Nodulation protein T (nodT1), Rhizobium favelukesii [W6RBX5]

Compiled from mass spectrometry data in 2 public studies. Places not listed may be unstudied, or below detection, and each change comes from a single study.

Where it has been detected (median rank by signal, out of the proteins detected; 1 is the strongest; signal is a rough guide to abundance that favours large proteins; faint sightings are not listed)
cultured cells  no. 110 of 3300 (1 study)

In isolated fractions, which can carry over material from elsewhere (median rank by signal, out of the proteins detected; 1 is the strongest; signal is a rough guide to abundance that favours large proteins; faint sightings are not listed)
cultured cells, culture medium  no. 190 of 1000 (1 study)
cultured cells, membranes  no. 420 of 2800 (1 study)